# Mus musculus Integrator complex subunit 15 (Ints15) [Q8BGA7]

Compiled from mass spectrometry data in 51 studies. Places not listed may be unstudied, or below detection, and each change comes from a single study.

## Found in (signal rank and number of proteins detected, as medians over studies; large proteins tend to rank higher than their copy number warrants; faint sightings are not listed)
  anterior presomitic mesoderm  no. 2100 of 7800 (1 study)
  posterior presomitic mesoderm  no. 2200 of 7800 (1 study)
  bone marrow pro/pre-B cells  no. 2300 of 4200 (1 study)
  spinal cord neural stem cells  no. 3000 of 5400 (1 study)
  Hepa 1-6 cells  no. 3800 of 7800 (1 study)
  CD4+ T cells  no. 3700 of 7100 (3 studies, 3300 to 5500)
  embryo head  no. 3800 of 7400 (1 study)
  NIH-3T3 cells  no. 3700 of 6800 (1 study)
  testis  no. 4400 of 8900 (2 studies, 3700 to 5000)
  B cells  no. 3900 of 7000 (2 studies, 3400 to 4400)
  activated CD4+ T cells  no. 3200 of 4800 (1 study)
  Th17 cells  no. 3600 of 6000 (1 study)
  T cells  no. 4100 of 7400 (1 study)
  IMG microglial cells  no. 4300 of 8100 (1 study)
  activated splenocytes  no. 3400 of 5000 (1 study)
  CD8+ T cells  no. 4200 of 7700 (3 studies, 3900 to 4900)
  small intestine  no. 4200 of 6900 (1 study)
  kidney  no. 4200 of 6800 (1 study)
  microglia  no. 4400 of 7400 (1 study)
  MutuDC cells  no. 4200 of 6400 (1 study)
  mini-oocytes  no. 4100 of 6000 (1 study)
  embryonic stem cells  no. 4500 of 7200 (4 studies, 3600 to 5500)
  hepatoma cells  no. 5100 of 8600 (1 study)
  primary neurons  no. 5300 of 9200 (1 study)
  ML-1 cells  no. 4700 of 7100 (1 study)
  hematopoietic progenitor cells  no. 4500 of 6600 (1 study)
  spinal cord macrophages  no. 5200 of 8400 (1 study)
  embryonic fibroblasts  no. 5300 of 8500 (4 studies, 3800 to 6200)
  BV-2 cells  no. 5300 of 8100 (1 study)
  somites  no. 5200 of 7500 (1 study)
  blood progenitor cells  no. 5600 of 8300 (1 study)
  liver  no. 5800 of 8700 (2 studies, 5600 to 5900)
  glomeruli  no. 6800 of 9700 (1 study)

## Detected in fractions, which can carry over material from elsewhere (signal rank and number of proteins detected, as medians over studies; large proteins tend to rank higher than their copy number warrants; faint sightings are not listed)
  C2C12 cells, nucleus  no. 1500 of 5800 (1 study)

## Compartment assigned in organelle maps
  nucleus  liver

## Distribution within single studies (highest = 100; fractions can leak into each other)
  fractions of neural stem cells: nucleus 100, whole 47, cytosol 35

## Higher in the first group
  wild-type C. rodentium-attached cells (6 dpi) vs uninfected [EpCAM+ colonic epithelial cells sorted from distal colon of C57BL/6 mice]: 1.3× (n=3)
  CRM12 C. rodentium-attached cells (6 dpi) vs uninfected [EpCAM+ colonic epithelial cells sorted from distal colon of C57BL/6 mice]: 1.3× (n=3)

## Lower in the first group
  activated vs naive [primary B cells from mouse lymph nodes]: 2.5× (n=3)
  anti-CD40 (40 h) vs naive [B cells purified from lymph nodes of adult C57BL/6 mice]: 1.8× (n=3)
  Lonp1 siRNA knockdown (48 h) vs non-targeting siRNA [immortalized mouse embryonic fibroblasts]: quantified only in control (n=3)
  Clpp knockout plus Lonp1 knockdown vs control [immortalized mouse embryonic fibroblasts]: quantified only in control (n=3)
  Lonp1 siRNA knockdown vs non-targeting siRNA, both in Clpp knockout cells [immortalized mouse embryonic fibroblasts]: quantified only in CLPP KO (n=3)
  LPS (6 h) vs untreated [immortalized mouse macrophages (wild type)]: 2.3× (n=3)
  IFN-γ and LPS (24 h) vs untreated [mouse RAW264.7 macrophage cell line]: 31× (n=3, technical repeats)

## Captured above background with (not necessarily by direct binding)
  APEX2-CDK3 proximity labeling vs control AAV [biotin-phenol proximity-labeled streptavidin pull-downs from AAV-infected primary mouse cortical neurons]: quantified only in APEX2-CDK3 (n=3)

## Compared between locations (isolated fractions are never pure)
  nucleus vs whole cell input [mouse neural stem cells]: 2× higher (n=4)
  nucleus vs cytosol [mouse neural stem cells]: 2.8× higher (n=4)